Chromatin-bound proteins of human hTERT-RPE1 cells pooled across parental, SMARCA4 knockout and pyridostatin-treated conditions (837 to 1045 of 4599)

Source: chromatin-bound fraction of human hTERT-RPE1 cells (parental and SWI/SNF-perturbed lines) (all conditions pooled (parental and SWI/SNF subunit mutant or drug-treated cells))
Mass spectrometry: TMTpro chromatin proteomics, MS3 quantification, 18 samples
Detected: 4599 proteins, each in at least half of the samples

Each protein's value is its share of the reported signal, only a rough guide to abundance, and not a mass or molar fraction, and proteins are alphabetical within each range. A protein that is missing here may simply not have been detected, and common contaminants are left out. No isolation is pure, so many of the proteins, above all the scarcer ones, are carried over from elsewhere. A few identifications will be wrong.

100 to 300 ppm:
ATP-binding cassette sub-family E member 1 (ABCE1): usual location: cytoplasm and mitochondrion; Actin filament-associated protein 1 (AFAP1): usual location: cytoplasm and cytoskeleton; AP-3 complex subunit beta-1 (AP3B1): usual location: cytoplasmic vesicle and clathrin-coated vesicle membrane; DNA dC->dU-editing enzyme APOBEC-3B (APOBEC3B): usual location: nucleus; AT-rich interactive domain-containing protein 4A (ARID4A): usual location: nucleus; Armadillo repeat-containing X-linked protein 1 (ARMCX1): usual location: mitochondrion; Atlastin-3 (ATL3): usual location: endoplasmic reticulum; Plasma membrane calcium-transporting ATPase 4 (ATP2B4): usual location: cell membrane and cell projection; V-type proton ATPase catalytic subunit A (ATP6V1A): usual location: cytoplasm and cytosol; V-type proton ATPase subunit B, brain isoform (ATP6V1B2): usual location: apical cell membrane and melanosome; Brain acid soluble protein 1 (BASP1): usual location: cell membrane and cell projection; Bromodomain-containing protein 7 (BRD7): usual location: nucleus and chromosome; Basigin (BSG): usual location: melanosome and cell membrane; Caprin-1 (CAPRIN1): usual location: cytoplasm and cytoplasmic ribonucleoprotein granule.
Chromobox protein homolog 3 (CBX3): usual location: nucleus; Cell cycle and apoptosis regulator protein 2 (CCAR2): usual location: nucleus and cytoplasm; Cyclin-K (CCNK): usual location: nucleus; T-complex protein 1 subunit delta (CCT4): usual location: cytoplasm and melanosome; CD44 antigen (CD44): usual location: cell membrane and cell projection; Parafibromin (CDC73): usual location: nucleus; Cell division cycle-associated 7-like protein (CDCA7L): usual location: cytoplasm and nucleus; CUB domain-containing protein 1 (CDCP1): usual location: cell membrane and secreted; Cyclin-dependent kinase 12 (CDK12): usual location: nucleus; Cell migration-inducing and hyaluronan-binding protein (CEMIP): usual location: nucleus and cytoplasm; CGG triplet repeat-binding protein 1 (CGGBP1): usual location: nucleus; Chromodomain-helicase-DNA-binding protein 3 (CHD3): usual location: nucleus and pml body; Chromodomain-helicase-DNA-binding protein 9 (CHD9): usual location: cytoplasm and nucleus; Chromatin target of PRMT1 protein (CHTOP): usual location: nucleus and nucleolus.
Cytoskeleton-associated protein 2-like (CKAP2L): usual location: cytoplasm and cytoskeleton; Chloride intracellular channel protein 1 (CLIC1): usual location: nucleus and cytoplasm; Dual specificity protein kinase CLK3 (CLK3): usual location: nucleus and cytoplasm; Catenin beta-1 (CTNNB1): usual location: cytoplasm and nucleus; Cathepsin D (CTSD): usual location: lysosome and melanosome; Cullin-1 (CUL1); Cullin-3 (CUL3): usual location: nucleus and Golgi; Aspartate--tRNA ligase, cytoplasmic (DARS1): usual location: cytoplasm and cytosol; Drebrin (DBN1): usual location: cytoplasm and cell projection; DDB1- and CUL4-associated factor 13 (DCAF13): usual location: nucleus and nucleolus; Probable ATP-dependent RNA helicase DDX52 (DDX52): usual location: nucleus and nucleolus; Probable ATP-dependent RNA helicase DDX60-like (DDX60L); ATP-dependent RNA helicase DHX29 (DHX29): usual location: cytoplasm; Putative ATP-dependent RNA helicase DHX57 (DHX57).
Disks large homolog 5 (DLG5): usual location: cell junction and cell membrane; Dihydropyrimidinase-related protein 2 (DPYSL2): usual location: cytoplasm and cytosol; Polycomb protein EED (EED): usual location: nucleus and chromosome; Elongation factor 1-beta (EEF1B2); Protein EFR3 homolog A (EFR3A): usual location: cell membrane and cytoplasm; EH domain-containing protein 2 (EHD2): usual location: cell membrane and membrane; Eukaryotic translation initiation factor 2 subunit 3 (EIF2S3): usual location: cytoplasm and cytosol; Eukaryotic translation initiation factor 3 subunit B (EIF3B): usual location: cytoplasm and stress granule; Eukaryotic translation initiation factor 3 subunit D (EIF3D): usual location: cytoplasm; Eukaryotic translation initiation factor 4 gamma 2 (EIF4G2); Ephrin type-A receptor 2 (EPHA2): usual location: cell membrane and cell projection; ELKS/Rab6-interacting/CAST family member 1 (ERC1): usual location: cytoplasm and cytoskeleton; Erlin-2 (ERLIN2): usual location: endoplasmic reticulum; Extended synaptotagmin-2 (ESYT2): usual location: cell membrane and endoplasmic reticulum.
Exosome complex component RRP45 (EXOSC9): usual location: cytoplasm and nucleus; Fermitin family homolog 2 (FERMT2): usual location: cytoplasm and cell cortex; Four and a half LIM domains protein 2 (FHL2): usual location: cytoplasm and nucleus; Protein flightless-1 homolog (FLII): usual location: nucleus and cytoplasm; Fibronectin type-III domain-containing protein 3A (FNDC3A): usual location: Golgi; Fibronectin type III domain-containing protein 3B (FNDC3B): usual location: membrane; Ras GTPase-activating protein-binding protein 1 (G3BP1): usual location: cytoplasm and cytosol; Glucose-6-phosphate 1-dehydrogenase (G6PD): usual location: cytoplasm and cytosol; H/ACA ribonucleoprotein complex subunit 1 (GAR1): usual location: nucleus and nucleolus; Golgi apparatus protein 1 (GLG1): usual location: Golgi and cytoplasm; Glutamate dehydrogenase 1, mitochondrial (GLUD1): usual location: mitochondrion and endoplasmic reticulum; Guanine nucleotide-binding protein G(s) subunit alpha isoforms XLas (GNAS): usual location: cell membrane and apical cell membrane; Protein GOLM2 (GOLM2): usual location: membrane; General transcription factor 3C polypeptide 4 (GTF3C4): usual location: nucleus.
GTP-binding protein 10 (GTPBP10): usual location: nucleus and nucleolus; HBS1-like protein (HBS1L): usual location: cytoplasm; Protein HIRA (HIRA): usual location: nucleus and pml body; Heat shock protein HSP 90-beta (HSP90AB1): usual location: cytoplasm and melanosome; Endoplasmin (HSP90B1): usual location: endoplasmic reticulum and sarcoplasmic reticulum lumen; Heat shock 70 kDa protein 4 (HSPA4): usual location: cytoplasm; Heat shock protein beta-1 (HSPB1): usual location: cytoplasm and nucleus; Insulin-like growth factor 2 mRNA-binding protein 2 (IGF2BP2): usual location: nucleus and cytoplasm; Cation-independent mannose-6-phosphate receptor (IGF2R): usual location: Golgi and endosome membrane; U3 small nucleolar ribonucleoprotein protein IMP3 (IMP3): usual location: nucleus and nucleolus; E3 ubiquitin-protein ligase Itchy homolog (ITCH): usual location: cell membrane and cytoplasm; Protein ITPRID2 (ITPRID2): usual location: cytoplasm; Calcium-activated potassium channel subunit alpha-1 (KCNMA1): usual location: cell membrane; Lysine-specific demethylase 5B (KDM5B): usual location: nucleus.
Kinesin-like protein KIF20B (KIF20B): usual location: nucleus and cytoplasm; Kinesin-like protein KIF22 (KIF22): usual location: nucleus and cytoplasm; Serine beta-lactamase-like protein LACTB, mitochondrial (LACTB): usual location: mitochondrion; Vesicular integral-membrane protein VIP36 (LMAN2): usual location: endoplasmic reticulum and Golgi; Leucine zipper protein 1 (LUZP1): usual location: cytoplasm and cytoskeleton; Membrane-bound acylglycerophosphatidylinositol O-acyltransferase MBOAT7 (MBOAT7): usual location: endoplasmic reticulum; Mediator of RNA polymerase II transcription subunit 14 (MED14): usual location: nucleus; Mediator of RNA polymerase II transcription subunit 24 (MED24): usual location: nucleus; Menin (MEN1): usual location: nucleus; Methionine aminopeptidase 1 (METAP1): usual location: cytoplasm; Microfibrillar-associated protein 1 (MFAP1): usual location: nucleus; Large ribosomal subunit protein mL45 (MRPL45): usual location: mitochondrion; Small ribosomal subunit protein uS15m (MRPS15): usual location: mitochondrion; Myelin expression factor 2 (MYEF2): usual location: nucleus.
Alpha-soluble NSF attachment protein (NAPA): usual location: cell membrane; Condensin complex subunit 1 (NCAPD2): usual location: nucleus and cytoplasm; Condensin-2 complex subunit D3 (NCAPD3): usual location: nucleus; Condensin complex subunit 3 (NCAPG): usual location: nucleus and cytoplasm; BOS complex subunit NCLN (NCLN): usual location: endoplasmic reticulum; Nuclear receptor coactivator 5 (NCOA5): usual location: nucleus; NADH dehydrogenase [ubiquinone] 1 alpha subcomplex subunit 12 (NDUFA12): usual location: mitochondrion; NADH dehydrogenase [ubiquinone] 1 alpha subcomplex subunit 9, mitochondrial (NDUFA9): usual location: mitochondrion; Nucleolar protein 10 (NOL10): usual location: nucleus and nucleolus; Polynucleotide 5'-hydroxyl-kinase NOL9 (NOL9): usual location: nucleus and nucleolus; Nucleolar protein 16 (NOP16): usual location: nucleus and nucleolus; Ribosome biogenesis protein NOP53 (NOP53): usual location: nucleus and nucleolus; Ribosome biogenesis protein NSA2 homolog (NSA2): usual location: nucleus and nucleolus; Nuclear pore complex protein Nup85 (NUP85): usual location: nucleus and nuclear pore complex.
Obscurin-like protein 1 (OBSL1): usual location: cytoplasm and cytoskeleton; OCIA domain-containing protein 2 (OCIAD2): usual location: endosome and mitochondrion; Polyadenylate-binding protein 2 (PABPN1): usual location: nucleus and cytoplasm; PCI domain-containing protein 2 (PCID2): usual location: cytoplasm and nucleus; ATP-dependent 6-phosphofructokinase, platelet type (PFKP): usual location: cytoplasm; Serine/threonine-protein phosphatase PGAM5, mitochondrial (PGAM5): usual location: mitochondrion; 6-phosphogluconate dehydrogenase, decarboxylating (PGD): usual location: cytoplasm; Phosphoglycerate kinase 1 (PGK1): usual location: cytoplasm and cytosol; Procollagen-lysine,2-oxoglutarate 5-dioxygenase 2 (PLOD2): usual location: rough endoplasmic reticulum membrane; DNA-directed RNA polymerase II subunit RPB11-a (POLR2J): usual location: nucleus; Nuclear envelope pore membrane protein POM 121 (POM121): usual location: nucleus and nuclear pore complex; Peptidyl-prolyl cis-trans isomerase H (PPIH): usual location: nucleus and cytoplasm; Protein phosphatase 1 regulatory subunit 12A (PPP1R12A): usual location: cytoplasm and cytoskeleton; Nuclear inhibitor of protein phosphatase 1 (PPP1R8): usual location: nucleus and cytoplasm.
Peptidylprolyl isomerase domain and WD repeat-containing protein 1 (PPWD1): usual location: nucleus; PR domain zinc finger protein 2 (PRDM2): usual location: nucleus; Peroxiredoxin-1 (PRDX1): usual location: cytoplasm and melanosome; U4/U6 small nuclear ribonucleoprotein Prp31 (PRPF31): usual location: nucleus and cajal body; Protein PRRC2C (PRRC2C): usual location: cytoplasm and stress granule; Small ribosomal subunit protein mS39 (PTCD3): usual location: mitochondrion; Ras-related protein Rab-6A (RAB6A): usual location: Golgi and cytoplasmic vesicle; DNA repair protein RAD50 (RAD50): usual location: nucleus and chromosome; Retinoblastoma-associated protein (RB1): usual location: nucleus and cytoplasm; RNA-binding protein 45 (RBM45): usual location: cytoplasm and nucleus; RNA-binding protein 6 (RBM6): usual location: nucleus; RNA-binding protein 7 (RBM7): usual location: nucleus and nucleoplasm; Recombining binding protein suppressor of hairless (RBPJ): usual location: nucleus and cytoplasm; RNA 3'-terminal phosphate cyclase-like protein (RCL1): usual location: nucleus and nucleolus.
Rho-related GTP-binding protein RhoG (RHOG): usual location: cell membrane; Zinc finger protein Rlf (RLF): usual location: nucleus; Regulator of microtubule dynamics protein 3 (RMDN3): usual location: mitochondrion and cytoplasm; Ribosome production factor 1 (RPF1): usual location: nucleus and nucleolus; Ribosome production factor 2 homolog (RPF2): usual location: nucleus and nucleolus; Large ribosomal subunit protein eL28 (RPL28): usual location: cytoplasm; Large ribosomal subunit protein eL31 (RPL31): usual location: cytoplasm; Large ribosomal subunit protein uL29 (RPL35): usual location: cytoplasm; Large ribosomal subunit protein eL38 (RPL38): usual location: cytoplasm; Small ribosomal subunit protein eS10 (RPS10): usual location: cytoplasm and nucleus; Small ribosomal subunit protein uS15 (RPS13): usual location: cytoplasm and nucleus; Small ribosomal subunit protein uS11 (RPS14): usual location: cytoplasm and nucleus; Small ribosomal subunit protein eS17 (RPS17): usual location: cytoplasm and nucleus; Small ribosomal subunit protein uS13 (RPS18): usual location: cytoplasm.
Small ribosomal subunit protein eS19 (RPS19): usual location: cytoplasm and nucleus; Small ribosomal subunit protein eS25 (RPS25): usual location: cytoplasm; Small ribosomal subunit protein uS4 (RPS9): usual location: cytoplasm and nucleus; Ribosomal RNA-processing protein 7 homolog A (RRP7A): usual location: nucleus and nucleolus; Histone deacetylase complex subunit SAP18 (SAP18): usual location: nucleus and cytoplasm; Sec1 family domain-containing protein 1 (SCFD1): usual location: cytoplasm and endoplasmic reticulum; Protein transport protein Sec23B (SEC23B): usual location: cytoplasmic vesicle and copii-coated vesicle membrane; Protein transport protein Sec24C (SEC24C): usual location: cytoplasmic vesicle and copii-coated vesicle membrane; Protein transport protein Sec24D (SEC24D): usual location: cytoplasmic vesicle and copii-coated vesicle membrane; Protein transport protein Sec31A (SEC31A): usual location: cytoplasm and cytoplasmic vesicle; Semaphorin-7A (SEMA7A): usual location: cell membrane; Splicing factor 1 (SF1): usual location: nucleus; Solute carrier family 12 member 2 (SLC12A2): usual location: basolateral cell membrane; Monocarboxylate transporter 4 (SLC16A3): usual location: cell membrane and basolateral cell membrane.
Mitochondrial 2-oxoglutarate/malate carrier protein (SLC25A11): usual location: mitochondrion; Mitochondrial adenyl nucleotide antiporter SLC25A24 (SLC25A24): usual location: mitochondrion; Solute carrier family 2, facilitated glucose transporter member 1 (SLC2A1): usual location: cell membrane and melanosome; Proton-coupled zinc antiporter SLC30A1 (SLC30A1): usual location: cell membrane and basolateral cell membrane; Adenosine 3'-phospho 5'-phosphosulfate transporter 1 (SLC35B2): usual location: Golgi; Solute carrier family 38 member 10 (SLC38A10): usual location: membrane; Anion exchange protein 2 (SLC4A2): usual location: apical cell membrane and basolateral cell membrane; SWI/SNF-related matrix-associated actin-dependent regulator of chromatin subfamily A member 4 (SMARCA4): usual location: nucleus; SWI/SNF-related matrix-associated actin-dependent regulator of chromatin subfamily D member 1 (SMARCD1): usual location: nucleus; Structural maintenance of chromosomes protein 2 (SMC2): usual location: nucleus and cytoplasm; U1 small nuclear ribonucleoprotein C (SNRPC): usual location: nucleus; Small nuclear ribonucleoprotein Sm D1 (SNRPD1): usual location: cytoplasm and cytosol; Small nuclear ribonucleoprotein E (SNRPE): usual location: cytoplasm and cytosol; Sterol O-acyltransferase 1 (SOAT1): usual location: endoplasmic reticulum.
Signal recognition particle subunit SRP54 (SRP54): usual location: nucleus and cytoplasm; Serine/arginine repetitive matrix protein 1 (SRRM1): usual location: nucleus; Translocon-associated protein subunit alpha (SSR1): usual location: endoplasmic reticulum; Double-stranded RNA-binding protein Staufen homolog 2 (STAU2): usual location: cytoplasm and nucleus; Serine-threonine kinase receptor-associated protein (STRAP): usual location: cytoplasm and nucleus; Transcription initiation factor TFIID subunit 2 (TAF2): usual location: nucleus; Telomeric repeat-binding factor 2 (TERF2): usual location: nucleus and chromosome; THO complex subunit 3 (THOC3): usual location: nucleus; THO complex subunit 6 (THOC6): usual location: nucleus; THO complex subunit 7 (THOC7): usual location: cytoplasm and nucleus; Nucleolysin TIAR (TIAL1): usual location: nucleus and cytoplasm; Talin-2 (TLN2): usual location: cytoplasm and cell junction; E3 ubiquitin/ISG15 ligase TRIM25 (TRIM25): usual location: cytoplasm and stress granule; Zinc finger protein RFP (TRIM27): usual location: nucleus and cytoplasm.
Transcription termination factor 1 (TTF1): usual location: nucleus and nucleolus; Ubiquitin-like modifier-activating enzyme 1 (UBA1): usual location: cytoplasm and mitochondrion; Something about silencing protein 10 (UTP3): usual location: nucleus and nucleolus; WD repeat-containing protein 5 (WDR5): usual location: nucleus; Solute carrier family 53 member 1 (XPR1): usual location: cell membrane; Zinc finger CCHC domain-containing protein 8 (ZCCHC8): usual location: nucleus and nucleoplasm; Palmitoyltransferase ZDHHC13 (ZDHHC13): usual location: Golgi and cytoplasmic vesicle membrane; Zinc finger protein 131 (ZNF131): usual location: nucleus; Zinc finger protein 280C (ZNF280C): usual location: nucleus; Zinc finger protein 280D (ZNF280D): usual location: nucleus; Zinc finger protein 512B (ZNF512B): usual location: nucleus; Zinc finger protein 532 (ZNF532): usual location: nucleus; Zinc finger protein 687 (ZNF687): usual location: cytoplasm and nucleus.